## ZNF706 (Zinc finger protein 706), Chlorocebus sabaeus

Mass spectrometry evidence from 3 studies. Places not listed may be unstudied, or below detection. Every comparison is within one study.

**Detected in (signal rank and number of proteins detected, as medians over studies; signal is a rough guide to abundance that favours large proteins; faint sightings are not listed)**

COS-7 cells; no. 3300 of 7900 (1 study)
Vero E6 cells; no. 3200 of 6100 (1 study)
Vero E6 cells (Chlorocebus sabaeus with Severe acute respiratory syndrome coronavirus 2); no. 3200 of 5300 (2 studies, 2900 to 3500)